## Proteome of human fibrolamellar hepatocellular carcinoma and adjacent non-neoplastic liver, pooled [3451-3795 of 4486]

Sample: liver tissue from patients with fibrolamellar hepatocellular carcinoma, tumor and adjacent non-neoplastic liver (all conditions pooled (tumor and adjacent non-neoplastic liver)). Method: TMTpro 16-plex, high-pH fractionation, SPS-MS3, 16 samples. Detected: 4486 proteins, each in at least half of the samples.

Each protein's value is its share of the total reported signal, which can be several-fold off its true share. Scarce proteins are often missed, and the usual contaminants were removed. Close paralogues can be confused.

IK (Protein Red): 18 ppm; UBQLN4 (Ubiquilin-4): 18 ppm; SPAG7 (Sperm-associated antigen 7): 18 ppm; VPS39 (Vam6/Vps39-like protein): 18 ppm; PTPRE (Receptor-type tyrosine-protein phosphatase epsilon): 18 ppm; SNX12 (Sorting nexin-12): 18 ppm; CLN5 (Bis(monoacylglycero)phosphate synthase CLN5): 18 ppm; OXNAD1 (Oxidoreductase NAD-binding domain-containing protein 1): 18 ppm; TFPI (Tissue factor pathway inhibitor): 18 ppm; GBA3 (Cytosolic beta-glucosidase): 18 ppm, seen in 14 of 16; MAP2K4 (Dual specificity mitogen-activated protein kinase kinase 4): 18 ppm; MFGE8 (Lactadherin): 18 ppm; BSDC1 (BSD domain-containing protein 1): 18 ppm; BABAM2 (BRISC and BRCA1-A complex member 2): 18 ppm.
IGHV3-49 (Immunoglobulin heavy variable 3-49): 17 ppm; CDH11 (Cadherin-11): 17 ppm; ALG2 (Alpha-1,3/1,6-mannosyltransferase ALG2): 17 ppm; FKBP7 (Peptidyl-prolyl cis-trans isomerase FKBP7): 17 ppm; RPS14 (Small ribosomal subunit protein uS11): 17 ppm; GHDC (GH3 domain-containing protein): 17 ppm; NEMF (Ribosome quality control complex subunit NEMF): 17 ppm; CMTR1 (Cap-specific mRNA (nucleoside-2'-O-)-methyltransferase 1): 17 ppm; WNK1 (Serine/threonine-protein kinase WNK1): 17 ppm; LIG3 (DNA ligase 3): 17 ppm; CRBN (Protein cereblon): 17 ppm; ACOT8 (Acyl-coenzyme A thioesterase 8): 17 ppm; NOC2L (Nucleolar complex protein 2 homolog): 17 ppm; FOCAD (Focadhesin): 17 ppm.
PPP1R8 (Nuclear inhibitor of protein phosphatase 1): 17 ppm; MRPL14 (Large ribosomal subunit protein uL14m): 17 ppm; SLC13A5 (Na(+)/citrate cotransporter): 17 ppm; GDAP1 (Ganglioside-induced differentiation-associated protein 1): 17 ppm; ATL2 (Atlastin-2): 17 ppm; MRM3 (rRNA methyltransferase 3, mitochondrial): 17 ppm; MIOS (GATOR2 complex protein MIOS): 17 ppm; EIF2B5 (Translation initiation factor eIF2B subunit epsilon): 17 ppm; CHN2 (Beta-chimaerin): 17 ppm; NUP37 (Nucleoporin Nup37): 17 ppm; DIS3L2 (DIS3-like exonuclease 2): 17 ppm; CHMP2B (Charged multivesicular body protein 2b): 17 ppm; TNS2 (Tensin-2): 17 ppm; GEMIN5 (Gem-associated protein 5): 17 ppm.
RAB17 (Ras-related protein Rab-17): 17 ppm; SCFD2 (Sec1 family domain-containing protein 2): 17 ppm; SPARC (SPARC): 17 ppm; CA12 (Carbonic anhydrase 12): 17 ppm; HECTD1 (E3 ubiquitin-protein ligase HECTD1): 17 ppm; GPC6/GPC4 (Glypican-6): 17 ppm; DENND4C (DENN domain-containing protein 4C): 17 ppm; SRRM1 (Serine/arginine repetitive matrix protein 1): 17 ppm; SLC27A4 (Long-chain fatty acid transport protein 4): 17 ppm; RBM15 (RNA-binding protein 15): 17 ppm; NOL6 (Nucleolar protein 6): 17 ppm; RBM22 (Pre-mRNA-splicing factor RBM22): 17 ppm; UBE2Z (Ubiquitin-conjugating enzyme E2 Z): 17 ppm; CYBC1 (Cytochrome b-245 chaperone 1): 17 ppm.
RPL26L1/RPL26 (Ribosomal protein uL24-like): 17 ppm; TAMM41 (Phosphatidate cytidylyltransferase, mitochondrial): 17 ppm; CIRBP (Cold-inducible RNA-binding protein): 17 ppm; PGGT1B (Geranylgeranyl transferase type-1 subunit beta): 17 ppm; BABAM1 (BRISC and BRCA1-A complex member 1): 17 ppm; RALGAPA2 (Ral GTPase-activating protein subunit alpha-2): 17 ppm; CAMK2G (Calcium/calmodulin-dependent protein kinase type II subunit gamma): 17 ppm; MIER1 (Mesoderm induction early response protein 1): 17 ppm; CNOT10 (CCR4-NOT transcription complex subunit 10): 17 ppm; BUD31 (Protein BUD31 homolog): 17 ppm; EXOSC2 (Exosome complex component RRP4): 17 ppm; PHC2 (Polyhomeotic-like protein 2): 17 ppm; SIGLEC1 (Sialoadhesin): 17 ppm; COG1 (Conserved oligomeric Golgi complex subunit 1): 16 ppm.
A0A0J9YWU9 (Ig-like domain-containing protein): 16 ppm; CYP7B1 (Cytochrome P450 7B1): 16 ppm; SLC5A6 (Sodium-dependent multivitamin transporter): 16 ppm; LTBP2 (Latent-transforming growth factor beta-binding protein 2): 16 ppm; NUP188 (Nucleoporin NUP188): 16 ppm; NUP88 (Nuclear pore complex protein Nup88): 16 ppm; QSOX1 (Sulfhydryl oxidase 1): 16 ppm; TMEM176B (Transmembrane protein 176B): 16 ppm; DDX47 (Probable ATP-dependent RNA helicase DDX47): 16 ppm; ALDH3A1 (Aldehyde dehydrogenase, dimeric NADP-preferring): 16 ppm; SAA2 (Serum amyloid A-2 protein): 16 ppm; IGHV6-1 (Immunoglobulin heavy variable 6-1): 16 ppm; LLGL2 (LLGL scribble cell polarity complex component 2): 16 ppm; ZC3H14 (Zinc finger CCCH domain-containing protein 14): 16 ppm.
JAGN1 (Protein jagunal homolog 1): 16 ppm; UTP18 (U3 small nucleolar RNA-associated protein 18 homolog): 16 ppm; GUCY1A1 (Guanylate cyclase soluble subunit alpha-1): 16 ppm; PRPSAP2 (Phosphoribosyl pyrophosphate synthase-associated protein 2): 16 ppm; UBE2H (Ubiquitin-conjugating enzyme E2 H): 16 ppm; XPO5 (Exportin-5): 16 ppm; UPF2 (Regulator of nonsense transcripts 2): 16 ppm; HEATR1 (HEAT repeat-containing protein 1): 16 ppm; WDR37 (WD repeat-containing protein 37): 16 ppm; PLRG1 (Pleiotropic regulator 1): 16 ppm; PTBP3 (Polypyrimidine tract-binding protein 3): 16 ppm; CIAO1 (Probable cytosolic iron-sulfur protein assembly protein CIAO1): 16 ppm; BECN1 (Beclin 1): 16 ppm; DOCK8 (Dedicator of cytokinesis protein 8): 16 ppm.
PLEKHA5 (Pleckstrin homology domain-containing family A member 5): 16 ppm; PPP6R3 (Serine/threonine-protein phosphatase 6 regulatory subunit 3): 16 ppm; DCAKD (Dephospho-CoA kinase domain-containing protein): 16 ppm; VPS4A (Vacuolar protein sorting-associated protein 4A): 16 ppm; MT1E (Metallothionein-1E): 16 ppm; SYK (Tyrosine-protein kinase SYK): 16 ppm; RAB22A (Ras-related protein Rab-22A): 16 ppm; GRK2 (Beta-adrenergic receptor kinase 1): 16 ppm; TIMP1 (Metalloproteinase inhibitor 1): 16 ppm; CDK11B/CDK11A (Cyclin-dependent kinase 11B): 16 ppm; TRUB1 (Pseudouridylate synthase TRUB1): 16 ppm; ABHD12 (Lysophosphatidylserine lipase ABHD12): 16 ppm; MSH2 (DNA mismatch repair protein Msh2): 16 ppm; NECTIN2 (Nectin-2): 16 ppm.
MTUS1 (Microtubule-associated tumor suppressor 1): 16 ppm; TCIRG1 (V-type proton ATPase 116 kDa subunit a 3): 16 ppm; PPIL3 (Peptidyl-prolyl cis-trans isomerase-like 3): 16 ppm; VPS18 (Vacuolar protein sorting-associated protein 18 homolog): 16 ppm; TFCP2 (Alpha-globin transcription factor CP2): 16 ppm; F8A1 (40-kDa huntingtin-associated protein): 16 ppm; AKAP8L (A-kinase anchor protein 8-like): 16 ppm; TRMT11 (tRNA (guanine(10)-N(2))-methyltransferase TRMT11): 16 ppm; RPA2 (Replication protein A 32 kDa subunit): 16 ppm; MIF4GD (MIF4G domain-containing protein): 16 ppm; NDUFA7 (NADH dehydrogenase [ubiquinone] 1 alpha subcomplex subunit 7): 15 ppm; ZRANB2 (Zinc finger Ran-binding domain-containing protein 2): 15 ppm; SUSD2 (Sushi domain-containing protein 2): 15 ppm; TRMU (Mitochondrial tRNA-specific 2-thiouridylase 1): 15 ppm.
ZBTB8OS (Protein archease): 15 ppm; LGALS9/LGALS9C/LGALS9B (Galectin-9): 15 ppm; TK2 (Thymidine kinase 2, mitochondrial): 15 ppm; TIAL1 (Nucleolysin TIAR): 15 ppm; THOC2 (THO complex subunit 2): 15 ppm; MRPS25 (Small ribosomal subunit protein mS25): 15 ppm; FBP2 (Fructose-1,6-bisphosphatase isozyme 2): 15 ppm; TMF1 (TATA element modulatory factor): 15 ppm; ZNF646 (Zinc finger protein 646): 15 ppm; NLRX1 (NLR family member X1): 15 ppm; MBD5 (Methyl-CpG-binding domain protein 5): 15 ppm; MICU2 (Calcium uptake protein 2, mitochondrial): 15 ppm; CCDC127 (Coiled-coil domain-containing protein 127): 15 ppm; NFU1 (NFU1 iron-sulfur cluster scaffold homolog, mitochondrial): 15 ppm.
MYO1F (Unconventional myosin-If): 15 ppm; UBA5 (Ubiquitin-like modifier-activating enzyme 5): 15 ppm; IKBKB (Inhibitor of nuclear factor kappa-B kinase subunit beta): 15 ppm; POLR2C (DNA-directed RNA polymerase II subunit RPB3): 15 ppm; PIH1D1 (PIH1 domain-containing protein 1): 15 ppm; LTBP4 (Latent-transforming growth factor beta-binding protein 4): 15 ppm; RARS2 (Probable arginine--tRNA ligase, mitochondrial): 15 ppm; AGFG2 (Arf-GAP domain and FG repeat-containing protein 2): 15 ppm; PTGS1 (Prostaglandin G/H synthase 1): 15 ppm; ARHGAP45 (Rho GTPase-activating protein 45): 15 ppm; MORC3 (MORC family CW-type zinc finger protein 3): 15 ppm; TRIP12 (E3 ubiquitin-protein ligase TRIP12): 15 ppm; PAEP (Glycodelin): 15 ppm; RBM10 (RNA-binding protein 10): 15 ppm.
C1QC (Complement C1q subcomponent subunit C): 15 ppm; ISYNA1 (Inositol-3-phosphate synthase 1): 15 ppm; THG1L (Probable tRNA(His) guanylyltransferase): 15 ppm; EXOSC10 (Exosome complex component 10): 15 ppm; PPP2R1B (Serine/threonine-protein phosphatase 2A 65 kDa regulatory subunit A beta isoform): 15 ppm; MYL9 (Myosin regulatory light polypeptide 9): 15 ppm; ADPGK (ADP-dependent glucokinase): 15 ppm; CHMP1B (Charged multivesicular body protein 1b): 15 ppm; ARSB (Arylsulfatase B): 15 ppm; PTDSS1 (Phosphatidylserine synthase 1): 15 ppm; NAA25 (N-alpha-acetyltransferase 25, NatB auxiliary subunit): 15 ppm; PLPP1 (Phospholipid phosphatase 1): 15 ppm; RRP1 (Ribosomal RNA processing protein 1 homolog A): 15 ppm; GIMAP5 (GTPase IMAP family member 5): 15 ppm.
STAB2 (Stabilin-2): 15 ppm; CTR9 (RNA polymerase-associated protein CTR9 homolog): 15 ppm; CRELD2 (Protein disulfide isomerase CRELD2): 15 ppm; UBE2V1 (Ubiquitin-conjugating enzyme E2 variant 1): 15 ppm; CELF1 (CUGBP Elav-like family member 1): 15 ppm; RHOT2 (Mitochondrial Rho GTPase 2): 15 ppm; FDFT1 (Squalene synthase): 15 ppm; RYR3 (Ryanodine receptor 3): 15 ppm; PYCR1 (Pyrroline-5-carboxylate reductase 1, mitochondrial): 15 ppm; NDUFB4 (NADH dehydrogenase [ubiquinone] 1 beta subcomplex subunit 4): 15 ppm; MLX (Max-like protein X): 15 ppm; TRAPPC9 (Trafficking protein particle complex subunit 9): 15 ppm; EXOC3 (Exocyst complex component 3): 15 ppm; PIP4K2C (Phosphatidylinositol 5-phosphate 4-kinase type-2 gamma): 15 ppm.
SAA4 (Serum amyloid A-4 protein): 15 ppm; WDR3 (WD repeat-containing protein 3): 15 ppm; NELFB (Negative elongation factor B): 15 ppm; NAT2 (Arylamine N-acetyltransferase 2): 15 ppm; STAP2 (Signal-transducing adaptor protein 2): 15 ppm; TCAF1 (TRPM8 channel-associated factor 1): 15 ppm; WDR48 (WD repeat-containing protein 48): 15 ppm; CD38 (ADP-ribosyl cyclase/cyclic ADP-ribose hydrolase 1): 14 ppm; NSMAF (Protein FAN): 14 ppm; MAD1L1 (Mitotic spindle assembly checkpoint protein MAD1): 14 ppm; ABCB6 (ATP-binding cassette sub-family B member 6): 14 ppm; UTP15 (U3 small nucleolar RNA-associated protein 15 homolog): 14 ppm; UBE3C (Ubiquitin-protein ligase E3C): 14 ppm; CYP17A1 (Steroid 17-alpha-hydroxylase/17,20 lyase): 14 ppm.
LSM8 (U6 snRNA-associated Sm-like protein LSm8): 14 ppm; ATXN2 (Ataxin-2): 14 ppm; ACTR10 (Actin-related protein 10): 14 ppm; GTPBP1 (GTP-binding protein 1): 14 ppm; SQLE (Squalene monooxygenase): 14 ppm; SPECC1L (Cytospin-A): 14 ppm; CFDP1 (Craniofacial development protein 1): 14 ppm; CHMP6 (Charged multivesicular body protein 6): 14 ppm; APP (Amyloid-beta precursor protein): 14 ppm; PSMG1 (Proteasome assembly chaperone 1): 14 ppm; ERO1B (ERO1-like protein beta): 14 ppm; PDPR (Pyruvate dehydrogenase phosphatase regulatory subunit, mitochondrial): 14 ppm; GHITM (Growth hormone-inducible transmembrane protein): 14 ppm; DOK2 (Docking protein 2): 14 ppm.
STAM2 (Signal transducing adapter molecule 2): 14 ppm; MRPS28 (Small ribosomal subunit protein bS1m): 14 ppm; ATPAF1 (ATP synthase mitochondrial F1 complex assembly factor 1): 14 ppm; NCEH1 (Neutral cholesterol ester hydrolase 1): 14 ppm; NAA35 (N-alpha-acetyltransferase 35, NatC auxiliary subunit): 14 ppm; KIF1B/KIF1C (Kinesin-like protein KIF1B): 14 ppm; NGFR (Tumor necrosis factor receptor superfamily member 16): 14 ppm; FAM210B (Protein FAM210B, mitochondrial): 14 ppm; DHFR (Dihydrofolate reductase): 14 ppm; CPM (Carboxypeptidase M): 14 ppm; PLA2G15 (Lysosomal phospholipase A and acyltransferase): 14 ppm; PDLIM3 (PDZ and LIM domain protein 3): 14 ppm; CASP7 (Caspase-7): 14 ppm; GLCE (D-glucuronyl C5-epimerase): 14 ppm.
NRP1 (Neuropilin-1): 14 ppm; FAM185A (Protein FAM185A): 14 ppm; THEM4 (Acyl-coenzyme A thioesterase THEM4): 14 ppm; NUDT19 (Acyl-coenzyme A diphosphatase NUDT19): 14 ppm; PAFAH1B2 (Platelet-activating factor acetylhydrolase IB subunit alpha2): 14 ppm; EHMT1 (Histone-lysine N-methyltransferase EHMT1): 14 ppm; GGA1 (ADP-ribosylation factor-binding protein GGA1): 14 ppm; IMPACT (Protein IMPACT): 14 ppm; ZC3H4 (Zinc finger CCCH domain-containing protein 4): 14 ppm; STRN3 (Striatin-3): 14 ppm; DHX36 (ATP-dependent DNA/RNA helicase DHX36): 14 ppm; SLC67A1 (Solute carrier family 67 member A1): 14 ppm; WASH6P/WASH3P/WASH2P/… (WAS protein family homolog 6): 14 ppm; MRPL43 (Large ribosomal subunit protein mL43): 14 ppm.
COMMD1 (COMM domain-containing protein 1): 14 ppm; PAF1 (RNA polymerase II-associated factor 1 homolog): 14 ppm; RETREG3 (Reticulophagy regulator 3): 14 ppm; CDK6 (Cyclin-dependent kinase 6): 14 ppm; TBC1D23 (TBC1 domain family member 23): 14 ppm; WDR70 (WD repeat-containing protein 70): 14 ppm; SCAMP2 (Secretory carrier-associated membrane protein 2): 13 ppm; HSD17B7 (3-keto-steroid reductase/17-beta-hydroxysteroid dehydrogenase 7): 13 ppm; ATP5MF-PTCD1 (Pentatricopeptide repeat-containing protein 1, mitochondrial): 13 ppm; CAMK1 (Calcium/calmodulin-dependent protein kinase type 1): 13 ppm; NDUFS7 (NADH dehydrogenase [ubiquinone] iron-sulfur protein 7, mitochondrial): 13 ppm; MRC2 (C-type mannose receptor 2): 13 ppm; ABCD1 (ATP-binding cassette sub-family D member 1): 13 ppm; PANK1/PANK3/PANK2 (Pantothenate kinase 1): 13 ppm.
ENY2 (Transcription and mRNA export factor ENY2): 13 ppm; HEBP2 (Heme-binding protein 2): 13 ppm; HECTD3 (E3 ubiquitin-protein ligase HECTD3): 13 ppm; MST1 (Hepatocyte growth factor-like protein): 13 ppm; WDR81 (WD repeat-containing protein 81): 13 ppm; CASP3 (Caspase-3): 13 ppm; TBC1D2B (TBC1 domain family member 2B): 13 ppm; NR3C1 (Glucocorticoid receptor): 13 ppm; LRMDA (Leucine-rich melanocyte differentiation-associated protein): 13 ppm; DDA1 (DET1- and DDB1-associated protein 1): 13 ppm; NUP58 (Nucleoporin p58/p45): 13 ppm; LNPEP (Leucyl-cystinyl aminopeptidase): 13 ppm; FAT1 (Protocadherin Fat 1): 13 ppm; CPN1 (Carboxypeptidase N catalytic chain): 13 ppm.
GTF2F2 (General transcription factor IIF subunit 2): 13 ppm; AIDA (Axin interactor, dorsalization-associated protein): 13 ppm; ANKRD28 (Serine/threonine-protein phosphatase 6 regulatory ankyrin repeat subunit A): 13 ppm; MRPL4 (Large ribosomal subunit protein uL4m): 13 ppm; PREPL (Prolyl endopeptidase-like): 13 ppm; LARP4 (La-related protein 4): 13 ppm; TRADD (Tumor necrosis factor receptor type 1-associated DEATH domain protein): 13 ppm; POLR2H (DNA-directed RNA polymerases I, II, and III subunit RPABC3): 13 ppm; DNAJB6 (DnaJ homolog subfamily B member 6): 13 ppm; GLTPD2 (Glycolipid transfer protein domain-containing protein 2): 13 ppm; PARD3 (Partitioning defective 3 homolog): 13 ppm; BOLA3 (BolA-like protein 3): 13 ppm; CUX1 (Protein CASP): 13 ppm; CADM1 (Cell adhesion molecule 1): 13 ppm.
PCID2 (PCI domain-containing protein 2): 13 ppm; APOM (Apolipoprotein M): 13 ppm; SMYD5 (Protein-lysine N-trimethyltransferase SMYD5): 13 ppm; NCALD (Neurocalcin-delta): 13 ppm; HDAC3 (Histone deacetylase 3): 13 ppm; XRN1 (5'-3' exoribonuclease 1): 13 ppm; BARGIN (Bargin): 13 ppm; F11 (Coagulation factor XI): 13 ppm; SERPINA10 (Protein Z-dependent protease inhibitor): 13 ppm; DYNLRB1 (Dynein light chain roadblock-type 1): 13 ppm; PDP1 ([Pyruvate dehydrogenase [acetyl-transferring]]-phosphatase 1, mitochondrial): 13 ppm; TRRAP (Transformation/transcription domain-associated protein): 13 ppm; PPIE (Peptidyl-prolyl cis-trans isomerase E): 13 ppm; PIM1 (Serine/threonine-protein kinase pim-1): 13 ppm.
VPS13D (Intermembrane lipid transfer protein VPS13D): 13 ppm; MT-ND2/TXK (NADH-ubiquinone oxidoreductase chain 2): 13 ppm; GIMAP1 (GTPase IMAP family member 1): 13 ppm; NCF4 (Neutrophil cytosol factor 4): 13 ppm; IRF2BP2 (Interferon regulatory factor 2-binding protein 2): 13 ppm; PGLYRP2 (N-acetylmuramoyl-L-alanine amidase): 13 ppm; SBF1 (Myotubularin-related protein 5): 13 ppm; TARS3 (Threonine--tRNA ligase 2, cytoplasmic): 13 ppm; CRYZL1 (Quinone oxidoreductase-like protein 1): 13 ppm; ANO10 (Anoctamin-10): 13 ppm; CD93 (Complement component C1q receptor): 13 ppm; ADPRH (ADP-ribosylhydrolase ARH1): 13 ppm; MARS2 (Methionine--tRNA ligase, mitochondrial): 13 ppm; HGH1 (Protein HGH1 homolog): 13 ppm.
NOCT (Nocturnin): 13 ppm; ATM (Serine-protein kinase ATM): 13 ppm; PIK3R4 (Phosphoinositide 3-kinase regulatory subunit 4): 13 ppm; LMOD1 (Leiomodin-1): 13 ppm; CA3 (Carbonic anhydrase 3): 13 ppm; RNF20 (E3 ubiquitin-protein ligase BRE1A): 13 ppm; ITGA2 (Integrin alpha-2): 12 ppm; CA13 (Carbonic anhydrase 13): 12 ppm; PRG4 (Proteoglycan 4): 12 ppm; MAPKAPK3/MAPKAPK2 (MAP kinase-activated protein kinase 3): 12 ppm; GAR1 (H/ACA ribonucleoprotein complex subunit 1): 12 ppm; USE1 (Vesicle transport protein USE1): 12 ppm; MRPL1 (Large ribosomal subunit protein uL1m): 12 ppm; SDC2 (Syndecan-2): 12 ppm.
TOR1B (Torsin-1B): 12 ppm; ECE1 (Endothelin-converting enzyme 1): 12 ppm; P4HA2 (Prolyl 4-hydroxylase subunit alpha-2): 12 ppm; VAMP7 (Vesicle-associated membrane protein 7): 12 ppm; CD36 (Platelet glycoprotein 4): 12 ppm; SFT2D3 (Vesicle transport protein SFT2C): 12 ppm; NUBP1 (Cytosolic Fe-S cluster assembly factor NUBP1): 12 ppm; MMS19 (MMS19 nucleotide excision repair protein homolog): 12 ppm; TERF2IP (Telomeric repeat-binding factor 2-interacting protein 1): 12 ppm; SLC16A3 (Monocarboxylate transporter 4): 12 ppm; OGT (UDP-N-acetylglucosamine--peptide N-acetylglucosaminyltransferase 110 kDa subunit): 12 ppm; VAMP8 (Vesicle-associated membrane protein 8): 12 ppm; DNAJC5 (DnaJ homolog subfamily C member 5): 12 ppm; IGHV3-43D/IGHV3-9 (Immunoglobulin heavy variable 3-43D): 12 ppm.
UPP1 (Uridine phosphorylase 1): 12 ppm; EXOC6 (Exocyst complex component 6): 12 ppm; FAM50A/FAM50B (Protein FAM50A): 12 ppm; POU2F3 (POU domain, class 2, transcription factor 3): 12 ppm; TBC1D22A (TBC1 domain family member 22A): 12 ppm; MOCS1 (Molybdenum cofactor biosynthesis protein 1): 12 ppm; ABCB8 (Mitochondrial potassium channel ATP-binding subunit): 12 ppm; PEX3 (Peroxisomal biogenesis factor 3): 12 ppm; JCHAIN (Immunoglobulin J chain): 12 ppm.